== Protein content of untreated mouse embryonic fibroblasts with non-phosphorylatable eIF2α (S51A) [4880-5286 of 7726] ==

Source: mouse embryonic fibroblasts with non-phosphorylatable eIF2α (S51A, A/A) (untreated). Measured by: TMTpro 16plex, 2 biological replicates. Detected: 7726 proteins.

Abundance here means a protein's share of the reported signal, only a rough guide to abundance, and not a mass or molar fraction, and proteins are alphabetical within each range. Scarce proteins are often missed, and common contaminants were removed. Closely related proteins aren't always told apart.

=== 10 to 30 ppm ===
Gene name	Accession	Protein
1810009N02Rik	Q9D927	Uncharacterized protein
Aamdc	Q8R0P4	Mth938 domain-containing protein
Abhd17b	Q7M759	Alpha/beta hydrolase domain-containing protein 17B
Abt1	Q9QYL7	Activator of basal transcription 1
Acox3	Q9EPL9	Peroxisomal acyl-coenzyme A oxidase 3
Acp2	P24638	Lysosomal acid phosphatase
Adam15	O88839	Disintegrin and metalloproteinase domain-containing protein 15
Adam17	Q9Z0F8	Disintegrin and metalloproteinase domain-containing protein 17
Aen	Q9CZI9	Apoptosis-enhancing nuclease
Akirin2	B1AXD8	Akirin-2
Akr1b10	Q8BIV6	aldose reductase
Alkbh5	Q3TSG4	RNA demethylase ALKBH5
Alkbh8	Q80Y20	tRNA (carboxymethyluridine(34)-5-O)-methyltransferase ALKBH8
Amdhd2	Q8JZV7	N-acetylglucosamine-6-phosphate deacetylase
Angel2	Q8K1C0	Protein angel homolog 2
Arf2	Q8BSL7	ADP-ribosylation factor 2
Arhgap21	Q6DFV3	Rho GTPase-activating protein 21
Arhgap23	Q69ZH9	Rho GTPase-activating protein 23
Arhgef25	Q9CWR0	Rho guanine nucleotide exchange factor 25
Arid5b	Q8BM75	AT-rich interactive domain-containing protein 5B
Arl10	Q9QXJ4	ADP-ribosylation factor-like protein 10
Armcx2	Q6A058	Armadillo repeat-containing X-linked protein 2
Arrb1	Q8BWG8	Beta-arrestin-1
Asah2	Q9JHE3	Neutral ceramidase
Ascc1	Q9D8Z1	Activating signal cointegrator 1 complex subunit 1
Asf1b	Q9DAP7	Histone chaperone ASF1B
Atg4a	Q8C9S8	Cysteine protease ATG4A
Atp9b	P98195	Probable phospholipid-transporting ATPase IIB
Atpaf1	Q811I0	ATP synthase mitochondrial F1 complex assembly factor 1
Atrn	Q9WU60	Attractin
Avl9	Q80U56	Late secretory pathway protein AVL9 homolog
B3glct	Q8BHT6	Beta-1,3-glucosyltransferase
Bap1	Q99PU7	Ubiquitin carboxyl-terminal hydrolase BAP1
Bdh1	Q80XN0	D-beta-hydroxybutyrate dehydrogenase, mitochondrial
Birc2	Q62210	Baculoviral IAP repeat-containing protein 2
Blnk	Q9QUN3	B-cell linker protein
Borcs5	Q9D920	BLOC-1-related complex subunit 5
Brcc3	P46737	Lys-63-specific deubiquitinase BRCC36
Caap1	Q8VDY9	Caspase activity and apoptosis inhibitor 1
Cabin1	G3X8Q1	Calcineurin-binding protein cabin-1
Camk1d	Q3TDM2	calcium/calmodulin-dependent protein kinase
Casp9	Q8C3Q9	Caspase-9
Cavin3	Q91VJ2	Caveolae-associated protein 3
Ccdc174	Q3U155	Coiled-coil domain-containing protein 174
Ccdc85c	E9Q6B2	Coiled-coil domain-containing protein 85C
Ccm2	Q8K2Y9	Cerebral cavernous malformations protein 2 homolog
Ccnd1	P25322	G1/S-specific cyclin-D1
Ccnl2	Q9JJA7	Cyclin-L2
Cda	P56389	Cytidine deaminase
Cdc20	Q9JJ66	Cell division cycle protein 20 homolog
Cdc42ep4	Q9JM96	Cdc42 effector protein 4
Cdc45	Q9Z1X9	Cell division control protein 45 homolog
Cdca5	Q9CPY3	Sororin
Cdh11	P55288	Cadherin-11
Cdh3	P10287	Cadherin-3
Cdkn2c	Q60772	Cyclin-dependent kinase 4 inhibitor C
Cenpc	P49452	Centromere protein C
Cep41	Q99NF3	Centrosomal protein of 41 kDa
Cep83	Q9D5R3	Centrosomal protein of 83 kDa
Cers6	Q8C172	Ceramide synthase 6
Cfap298	Q8BL95	Cilia- and flagella-associated protein 298
Cfap418	Q3UJP5	Cilia- and flagella-associated protein 418
Cgref1	Q8R1U2	Cell growth regulator with EF hand domain protein 1
Chac2	Q9CQG1	Putative glutathione-specific gamma-glutamylcyclotransferase 2
Chchd4	Q8VEA4	Mitochondrial intermembrane space import and assembly protein 40
Clcn5	Q9WVD4	H(+)/Cl(-) exchange transporter 5
Cldnd1	Q9CQX5	Claudin domain-containing protein 1
Clptm1l	Q8BXA5	Lipid scramblase CLPTM1L
Cmc2	Q8K199	COX assembly mitochondrial protein 2 homolog
Cmtr2	Q8BWQ4	Cap-specific mRNA (nucleoside-2'-O-)-methyltransferase 2
Cog5	Q8C0L8	Conserved oligomeric Golgi complex subunit 5
Cog6	Q8R3I3	Conserved oligomeric Golgi complex subunit 6
Col2a1	P28481	Collagen alpha-1(II) chain
Col8a1	Q00780	Collagen alpha-1(VIII) chain
Coq3	Q8BMS4	Ubiquinone biosynthesis O-methyltransferase, mitochondrial
Coro1a	O89053	Coronin-1A
Cp	Q61147	Ceruloplasmin
Crbn	Q8C7D2	Protein cereblon
Crim1	Q9JLL0	Cysteine-rich motor neuron 1 protein
Crocc	Q8CJ40	Rootletin
Cst3	P21460	Cystatin-C
Cstf2t	Q8C7E9	Cleavage stimulation factor subunit 2 tau variant
Ctif	E9Q1U6	CBP80/20-dependent translation initiation factor
Cuta	Q9CQ89	Protein CutA
Cx3cl1	O35188	Fractalkine
Cyb5r4	Q3TDX8	Cytochrome b5 reductase 4
Cybc1	Q3TYS2	Cytochrome b-245 chaperone 1
Cyth1	Q9QX11	Cytohesin-1
D030056L22Rik	Q8VCE4	Uncharacterized protein C9orf40 homolog
D17h6s53e	Q9Z1R4	Uncharacterized protein C6orf47 homolog
Daglb	Q91WC9	Diacylglycerol lipase-beta
Dcaf15	Q6PFH3	DDB1- and CUL4-associated factor 15
Dcaf5	Q80T85	DDB1- and CUL4-associated factor 5
Dcp2	Q9CYC6	m7GpppN-mRNA hydrolase
Ddhd1	Q80YA3	Phospholipase DDHD1
Derl1	Q99J56	Derlin-1
Derpc	P0CG14	Decreased expression in renal and prostate cancer protein
Dffa	Q8CA98	CIDE-N domain-containing protein
Dixdc1	Q80Y83	Dixin
Dnajc17	Q91WT4	DnaJ homolog subfamily C member 17
Dnm3	Q8BZ98	Dynamin-3
Dnmbp	Q6TXD4	Dynamin-binding protein
Dnttip1	Q99LB0	Deoxynucleotidyltransferase terminal-interacting protein 1
Dop1a	Q8BL99	Protein DOP1A
Dot1l	Q6XZL8	Histone-lysine N-methyltransferase, H3 lysine-79 specific
Dpcd	Q8BPA8	Protein DPCD
Dpp7	Q9ET22	Dipeptidyl peptidase 2
Dse	Q8BLI4	Dermatan-sulfate epimerase
Dus2	Q9D7B1	tRNA-dihydrouridine(20) synthase [NAD(P)+]-like
Dync2li1	Q8K0T2	Cytoplasmic dynein 2 light intermediate chain 1
Dyrk1a	Q61214	Dual specificity tyrosine-phosphorylation-regulated kinase 1A
Eef2k	O08796	Eukaryotic elongation factor 2 kinase
Efemp2	Q9WVJ9	EGF-containing fibulin-like extracellular matrix protein 2
Egr1	P08046	Early growth response protein 1
Elmod2	Q8BGF6	ELMO domain-containing protein 2
Emc6	Q9CQW0	ER membrane protein complex subunit 6
Eng	Q63961	Endoglin
Eogt	Q8BYW9	EGF domain-specific O-linked N-acetylglucosamine transferase
Ercc2	O08811	General transcription and DNA repair factor IIH helicase subunit XPD
Ets1	P27577	Protein C-ets-1
Etv6	P97360	Transcription factor ETV6
Exo1	Q9QZ11	Exonuclease 1
Ext1	P97464	Exostosin-1
Eya4	Q9Z191	Protein phosphatase EYA4
Fadd	Q61160	FAS-associated death domain protein
Fah	P35505	Fumarylacetoacetase
Fahd1	Q8R0F8	Oxaloacetate tautomerase FAHD1, mitochondrial
Fastkd5	Q7TMV3	FAST kinase domain-containing protein 5, mitochondrial
Fbxl18	Q3U4A0	Uncharacterized protein
Fbxl8	Q8CIG9	F-box/LRR-repeat protein 8
Fbxw11	Q5SRY7	F-box/WD repeat-containing protein 11
Fdx2	Q9CPW2	Ferredoxin-2, mitochondrial
Fez2	Q6TYB5	Fasciculation and elongation protein zeta-2
Flywch1	Q8CI03	FLYWCH-type zinc finger-containing protein 1
Fn3krp	Q8K274	Ketosamine-3-kinase
Foxp4	Q9DBY0	Forkhead box protein P4
Fth1	P09528	Ferritin heavy chain
Fut8	Q9WTS2	Alpha-(1,6)-fucosyltransferase
Fv1	P70213	Friend virus susceptibility protein 1
Gab1	Q9QYY0	GRB2-associated-binding protein 1
Gabarapl1	Q8R3R8	Gamma-aminobutyric acid receptor-associated protein-like 1
Gabpb2	P81069	GA-binding protein subunit beta-2
Galnt10	Q6P9S7	Polypeptide N-acetylgalactosaminyltransferase 10
Galnt4	O08832	Polypeptide N-acetylgalactosaminyltransferase 4
Gen1	Q8BMI4	Flap endonuclease GEN homolog 1
Gga3	Q8BMI3	ADP-ribosylation factor-binding protein GGA3
Ggct	Q9D7X8	Gamma-glutamylcyclotransferase
Glrx	Q9QUH0	Glutaredoxin-1
Gnao1	P18872	Guanine nucleotide-binding protein G(o) subunit alpha
Gnb4	P29387	Guanine nucleotide-binding protein subunit beta-4
Gnpda2	Q9CRC9	Glucosamine-6-phosphate deaminase 2
Gosr2	O35166	Golgi SNAP receptor complex member 2
Gpd1	P13707	Glycerol-3-phosphate dehydrogenase [NAD(+)], cytoplasmic
Gpr39	Q5U431	G-protein coupled receptor 39
Gpsm2	Q8VDU0	G-protein-signaling modulator 2
Gsdmd	Q9D8T2	Gasdermin-D
Gstcd	Q5RL51	Glutathione S-transferase C-terminal domain-containing protein
Guf1	Q8C3X4	Translation factor Guf1, mitochondrial
Gzf1	Q4VBD9	GDNF-inducible zinc finger protein 1
Habp4	Q9JKS5	Intracellular hyaluronan-binding protein 4
Haus8	Q99L00	HAUS augmin-like complex subunit 8
Hdgfl3	Q9JMG7	Hepatoma-derived growth factor-related protein 3
Hemk2	Q6SKR2	Methyltransferase HEMK2
Hint2	Q9D0S9	Adenosine 5'-monophosphoramidase HINT2
Hmg20b	Q9Z104	SWI/SNF-related matrix-associated actin-dependent regulator of chromatin subfamily E member 1-related
Hsf1	P38532	Heat shock factor protein 1
Htatip2	Q9Z2G9	Protein HTATIP2
Hycc1	Q3U2M0	Hyccin
Ice1	E9Q286	Little elongation complex subunit 1
Ift22	Q9DAI2	Intraflagellar transport protein 22 homolog
Ilrun	Q3TT38	Protein ILRUN
Ints12	Q9D168	Integrator complex subunit 12
Kansl3	A2RSY1	KAT8 regulatory NSL complex subunit 3
Kat5	A2VDH4	Histone acetyltransferase
Kctd3	Q8BFX3	BTB/POZ domain-containing protein KCTD3
Kdelr3	Q8R1L4	ER lumen protein-retaining receptor 3
Kdm5a	Q3UXZ9	Lysine-specific demethylase 5A
Khdc4	Q3TCX3	KH homology domain-containing protein 4
Kiaa0319l	Q8K135	Dyslexia-associated protein KIAA0319-like protein
Kiaa2013	Q91X21	Uncharacterized protein KIAA2013
Kif18b	Q6PFD6	Kinesin-like protein KIF18B
Kif21a	Q9QXL2	Kinesin-like protein KIF21A
Klc4	Q9DBS5	Kinesin light chain 4
Klhl20	Q8VCK5	Kelch-like protein 20
L3mbtl2	P59178	Lethal(3)malignant brain tumor-like protein 2
Ldb1	P70662	LIM domain-binding protein 1
Lgalsl	Q8VED9	Galectin-related protein
Lhpp	Q9D7I5	Phospholysine phosphohistidine inorganic pyrophosphate phosphatase
Lipa	Q9Z0M5	Lysosomal acid lipase/cholesteryl ester hydrolase
Lman2l	P59481	VIP36-like protein
Lrp1b	Q9JI18	Low-density lipoprotein receptor-related protein 1B
Lrp8	Q924X6	Low-density lipoprotein receptor-related protein 8
Lrrc57	Q9D1G5	Leucine-rich repeat-containing protein 57
Lsm11	Q8BUV6	U7 snRNA-associated Sm-like protein LSm11
Lsm7	Q9CQQ8	U6 snRNA-associated Sm-like protein LSm7
Magi1	Q6RHR9	Membrane-associated guanylate kinase, WW and PDZ domain-containing protein 1
Man2c1	Q91W89	Alpha-mannosidase 2C1
Manba	Q8K2I4	Beta-mannosidase
Map3k3	Q61084	Mitogen-activated protein kinase kinase kinase 3
Mars2	Q499X9	Methionine--tRNA ligase, mitochondrial
Mastl	Q8C0P0	Serine/threonine-protein kinase greatwall
Mbnl2	D0EX61	Muscleblind-like 2 isoform 3
Med18	Q9CZ82	Mediator of RNA polymerase II transcription subunit 18
Med31	Q9CXU1	Mediator of RNA polymerase II transcription subunit 31
Med6	Q921D4	Mediator of RNA polymerase II transcription subunit 6
Met	P16056	Hepatocyte growth factor receptor
Mettl14	Q3UIK4	N(6)-adenosine-methyltransferase non-catalytic subunit METTL14
Mettl9	Q9EPL4	Protein-L-histidine N-pros-methyltransferase
Mien1	Q9CQ86	Migration and invasion enhancer 1
Mindy1	Q76LS9	Ubiquitin carboxyl-terminal hydrolase MINDY-1
Mipep	A6H611	Mitochondrial intermediate peptidase
Mllt10	O54826	Protein AF-10
Mlst8	Q9DCJ1	Target of rapamycin complex subunit LST8
Mocs1	Q5RKZ7	Molybdenum cofactor biosynthesis protein 1
Mocs2	Q9Z223	Molybdopterin synthase catalytic subunit
Mpp2	Q9WV34	MAGUK p55 subfamily member 2
Mrm3	Q5ND52	rRNA methyltransferase 3, mitochondrial
Mrpl18	Q9CQL5	Large ribosomal subunit protein uL18m
Mrpl51	Q9CPY1	Large ribosomal subunit protein mL51
Mrps16	Q9CPX7	Small ribosomal subunit protein bS16m
Mrps17	Q9CQE3	Small ribosomal subunit protein uS17m
Mt1	P02802	Metallothionein-1
Mtfr1	Q99MB2	Mitochondrial fission regulator 1
Mtfr1l	Q9CWE0	Mitochondrial fission regulator 1-like
Mthfs	Q9D110	5-formyltetrahydrofolate cyclo-ligase
Mtmr4	Q91XS1	Phosphatidylinositol-3,5-bisphosphate 3-phosphatase MTMR4
Nagk	Q9QZ08	N-acetyl-D-glucosamine kinase
Natd1	Q9DBW3	Protein NATD1
Ncoa3	O09000	Nuclear receptor coactivator 3
Ncoa6	Q9JL19	Nuclear receptor coactivator 6
Ndst1	Q3UHN9	Bifunctional heparan sulfate N-deacetylase/N-sulfotransferase 1
Ndufb3	Q9CQZ6	NADH dehydrogenase [ubiquinone] 1 beta subcomplex subunit 3
Ndufb9	Q9CQJ8	NADH dehydrogenase [ubiquinone] 1 beta subcomplex subunit 9
Nf2	P46662	Merlin
Nfkbib	Q60778	NF-kappa-B inhibitor beta
Nid1	P10493	Nidogen-1
Nmnat3	Q99JR6	Nicotinamide/nicotinic acid mononucleotide adenylyltransferase 3
Npepl1	Q6NSR8	Probable aminopeptidase NPEPL1
Nr2c2	P49117	Nuclear receptor subfamily 2 group C member 2
Nras	P08556	GTPase NRas
Nsun4	Q9CZ57	5-cytosine rRNA methyltransferase NSUN4
Ntpcr	Q9CQA9	Cancer-related nucleoside-triphosphatase homolog
Nudt19	P11930	Acyl-coenzyme A diphosphatase NUDT19
Nufip1	Q9QXX8	FMR1-interacting protein NUFIP1
Nup42	Q8CIC2	Nucleoporin NUP42
Oasl1	Q8VI94	2'-5'-oligoadenylate synthase-like protein 1
Ogg1	O08760	N-glycosylase/DNA lyase
Oplah	Q8K010	5-oxoprolinase
Osmr	O70458	Oncostatin-M-specific receptor subunit beta
Otud5	Q3U2S4	OTU domain-containing protein 5
Pag1	Q3U1F9	Phosphoprotein associated with glycosphingolipid-enriched microdomains 1
Papolg	Q6PCL9	Poly(A) polymerase gamma
Papss2	O88428	Bifunctional 3'-phosphoadenosine 5'-phosphosulfate synthase 2
Pax8	Q00288	Paired box protein Pax-8
Pbxip1	Q3TVI8	Pre-B-cell leukemia transcription factor-interacting protein 1
Pcbd2	Q9CZL5	Pterin-4-alpha-carbinolamine dehydratase 2
Pcdhgc3	Q91XX1	Protocadherin gamma-C3
Pcif1	P59114	mRNA (2'-O-methyladenosine-N(6)-)-methyltransferase
Pdlim2	Q8R1G6	PDZ and LIM domain protein 2
Peg10	Q7TN75	Retrotransposon-derived protein PEG10
Pex1	Q5BL07	Peroxisomal ATPase PEX1
Pex14	Q9R0A0	Peroxisomal membrane protein PEX14
Pgghg	Q8BP56	Protein-glucosylgalactosylhydroxylysine glucosidase
Pggt1b	Q8BUY9	Geranylgeranyl transferase type-1 subunit beta
Pgm2l1	Q8CAA7	Glucose 1,6-bisphosphate synthase
Pigx	Q99LV7	GPI alpha-1,4-mannosyltransferase I, stabilizing subunit
Pip5k1c	O70161	Phosphatidylinositol 4-phosphate 5-kinase type-1 gamma
Pisd	Q8BSF4	Phosphatidylserine decarboxylase proenzyme, mitochondrial
Pithd1	Q8BWR2	PITH domain-containing protein 1
Pknox1	O70477	Homeobox protein PKNOX1
Plcb1	Q9Z1B3	1-phosphatidylinositol 4,5-bisphosphate phosphodiesterase beta-1
Plekhf2	Q91WB4	Pleckstrin homology domain-containing family F member 2
Plpp2	Q9DAX2	Phospholipid phosphatase 2
Plpp6	Q9D4F2	Polyisoprenoid diphosphate/phosphate phosphohydrolase PLPP6
Plscr3	Q9JIZ9	Phospholipid scramblase 3
Pole2	O54956	DNA polymerase epsilon subunit 2
Polr2k	Q63871	DNA-directed RNA polymerases I, II, and III subunit RPABC4
Polr3e	Q9CZT4	DNA-directed RNA polymerase III subunit RPC5
Pop4	Q9CR08	Ribonuclease P protein subunit p29
Ppp1r11	A5A4Y9	E3 ubiquitin-protein ligase PPP1R11
Ppp1r13l	Q5I1X5	RelA-associated inhibitor
Ppt1	O88531	Palmitoyl-protein thioesterase 1
Prkce	P16054	Protein kinase C epsilon type
Prkd1	Q62101	Serine/threonine-protein kinase D1
Prkd3	Q8K1Y2	Serine/threonine-protein kinase D3
Prnp	P04925	Major prion protein
Prpf40b	Q80W14	Pre-mRNA-processing factor 40 homolog B
Psmc3ip	O35047	Homologous-pairing protein 2 homolog
Ptp4a1	Q63739	Protein tyrosine phosphatase type IVA 1
Ptprj	Q64455	Receptor-type tyrosine-protein phosphatase eta
Pus3	Q9JI38	tRNA pseudouridine(38/39) synthase
Pxdc1	Q8JZU6	PX domain-containing protein 1
Pygo2	Q80V76	Pygopus 2
Q5EBG8	Q5EBG8	Uncharacterized protein C1orf50 homolog
Q922M7	Q922M7	Ashwin
Q9CRC3	Q9CRC3	UPF0235 protein C15orf40 homolog
R3hcc1l	Q8BJM3	Coiled-coil domain-containing protein R3HCC1L
Rab33b	O35963	Ras-related protein Rab-33B
Rab3ip	Q68EF0	Rab-3A-interacting protein
Rab4b	Q91ZR1	Ras-related protein Rab-4B
Rab5b	P61021	Ras-related protein Rab-5B
Rabgap1l	A6H6A9	Rab GTPase-activating protein 1-like
Rad51ap1	Q8C551	RAD51-associated protein 1
Rad51c	Q924H5	DNA repair protein RAD51 homolog 3
Rapgef1	Q91ZZ2	CRK SH3-binding GNRP
Rarg	P18911	Retinoic acid receptor gamma
Rbm15b	Q6PHZ5	Putative RNA-binding protein 15B
Rbm24/Rbm38	D3Z4I3	RNA-binding protein 24
Rbm7	Q9CQT2	RNA-binding protein 7
Rbmx	Q9WV02	RNA-binding motif protein, X chromosome
Rcbtb2	Q99LJ7	RCC1 and BTB domain-containing protein 2
Rcor2	Q8C796	REST corepressor 2
Rfx5	Q9JL61	DNA-binding protein Rfx5
Rgs10	Q9CQE5	Regulator of G-protein signaling 10
Rhot2	Q8JZN7	Mitochondrial Rho GTPase 2
Rilpl1	Q9JJC6	RILP-like protein 1
Ripor2	Q80U16	Rho family-interacting cell polarization regulator 2
Rlig1	Q8BHN7	RNA ligase 1
Rmi1	Q9D4G9	RecQ-mediated genome instability protein 1
Rnf168	Q80XJ2	E3 ubiquitin-protein ligase RNF168
Rpe	Q8VEE0	Ribulose-phosphate 3-epimerase
Rpl39	P62892	Large ribosomal subunit protein eL39
Rsbn1	Q80T69	Lysine-specific demethylase 9
Rsbn1l	A0A0G2JEI9	Round spermatid basic protein 1-like
Rufy2	Q8R4C2	RUN and FYVE domain-containing protein 2
Rufy3	A0A0G2JFT8	RUN and FYVE domain containing 3
Rxra	P28700	Retinoic acid receptor RXR-alpha
Sap130	Q8BIH0	Histone deacetylase complex subunit SAP130
Sc5d	O88822	Lathosterol oxidase
Scarf2	P59222	Scavenger receptor class F member 2
Sdc1	P18828	Syndecan-1
Secisbp2l	Q6A098	Selenocysteine insertion sequence-binding protein 2-like
Selenok	Q9JLJ1	Selenoprotein K
Selenoo	Q9DBC0	Protein adenylyltransferase SelO, mitochondrial
Serpinb1a	Q9D154	Leukocyte elastase inhibitor A
Sgcb	P82349	Beta-sarcoglycan
Sgpp1	Q9JI99	Sphingosine-1-phosphate phosphatase 1
Sh2b1	Q91ZM2	SH2B adapter protein 1
Sh3bp5l	Q99LH9	SH3 domain-binding protein 5-like
Sipa1l1	Q8C0T5	Signal-induced proliferation-associated 1-like protein 1
Sirt6	P59941	NAD-dependent protein deacylase sirtuin-6
Skp2	Q9Z0Z3	S-phase kinase-associated protein 2
Slc12a9	Q99MR3	Solute carrier family 12 member 9
Slc1a4	O35874	Neutral amino acid transporter A
Slc20a1	Q61609	Sodium-dependent phosphate transporter 1
Slc44a2	Q8BY89	Choline transporter-like protein 2
Slc5a3	Q9JKZ2	Sodium/myo-inositol cotransporter
Slit2	Q9R1B9	Slit homolog 2 protein
Smyd5	Q3TYX3	Protein-lysine N-trimethyltransferase SMYD5
Snrnp27	Q8K194	U4/U6.U5 small nuclear ribonucleoprotein 27 kDa protein
Sord	Q64442	Sorbitol dehydrogenase
Spg11	Q3UHA3	Spatacsin
Stx4	P70452	Syntaxin-4
Sugp2	Q8CH09	SURP and G-patch domain-containing protein 2
Taco1	Q8K0Z7	Translational activator of cytochrome c oxidase 1
Taf10	Q8K0H5	Transcription initiation factor TFIID subunit 10
Taf2	Q8C176	Transcription initiation factor TFIID subunit 2
Taf8	Q9EQH4	Transcription initiation factor TFIID subunit 8
Taok2	Q6ZQ29	Serine/threonine-protein kinase TAO2
Tbp/Tbpl2	P29037	TATA-box-binding protein
Tcf12	Q61286	Transcription factor 12
Tcf3	A0A0R4J011	Transcription factor E2-alpha
Tefm	Q5SSK3	Transcription elongation factor, mitochondrial
Terf1	P70371	Telomeric repeat-binding factor 1
Tfap4	Q9JIZ5	Activator protein 4
Ticrr	Q8BQ33	Treslin
Timm17b	Q9Z0V7	Mitochondrial import inner membrane translocase subunit Tim17-B
Tinf2	Q9QXG9	TERF1-interacting nuclear factor 2
Tlk2	O55047	Serine/threonine-protein kinase tousled-like 2
Tmem147	Q9CQG6	BOS complex subunit TMEM147
Tmem181a	Q3U3W2	Transmembrane protein 181A
Tmem63b	Q3TWI9	Mechanosensitive cation channel TMEM63B
Tmem87a	Q8BXN9	Transmembrane protein 87A
Tnfaip2	Q61333	Tumor necrosis factor alpha-induced protein 2
Tp53rkb	Q99PW4	EKC/KEOPS complex subunit Tp53rkb
Tpmt	O55060	Thiopurine S-methyltransferase
Tprn	A2AI08	Taperin
Tpst1	O70281	Protein-tyrosine sulfotransferase 1
Traf1	P39428	TNF receptor-associated factor 1
Tram1	Q91V04	Translocating chain-associated membrane protein 1
Triap1	Q9D8Z2	TP53-regulated inhibitor of apoptosis 1
Trim27	Q62158	Zinc finger protein RFP
Trmu	Q9DAT5	Mitochondrial tRNA-specific 2-thiouridylase 1
Tubgcp5	Q8BKN5	Gamma-tubulin complex component 5
Tut4	B2RX14	Terminal uridylyltransferase 4
Txndc15	Q6P6J9	Thioredoxin domain-containing protein 15
Ube2a	Q9Z255	Ubiquitin-conjugating enzyme E2 A
Ube2j2	Q6P073	Ubiquitin-conjugating enzyme E2 J2
Ubxn6	Q99PL6	UBX domain-containing protein 6
Uqcc1	Q9CWU6	Ubiquinol-cytochrome c reductase complex assembly factor 1
Uqcc2	Q9CQY6	Ubiquinol-cytochrome c reductase complex assembly factor 2
Urgcp	Q5NCI0	Up-regulator of cell proliferation
Usp54	Q8BL06	Ubiquitin carboxyl-terminal hydrolase 54
Vamp2	P63044	Vesicle-associated membrane protein 2
Vkorc1l1	Q6TEK5	Vitamin K epoxide reductase complex subunit 1-like protein 1
Vma21	Q78T54	Vacuolar ATPase assembly integral membrane protein Vma21
Vps37c	Q8R105	Vacuolar protein sorting-associated protein 37C
Wdfy1	E9Q4P1	WD repeat and FYVE domain-containing protein 1
Wdr13	Q91V09	WD repeat-containing protein 13
Zfpm2	Q8CCH7	Zinc finger protein ZFPM2
Zfyve9	A8Y5G5	Zinc finger FYVE domain-containing protein
Zmym3	Q9JLM4	Zinc finger MYM-type protein 3
Znf106	O88466	Zinc finger protein 106
Znf592	Q8BHZ4	Zinc finger protein 592
Znf687	Q9D2D7	Zinc finger protein 687
Znhit3	Q9CQK1	Zinc finger HIT domain-containing protein 3
Zzz3	Q6KAQ7	ZZ-type zinc finger-containing protein 3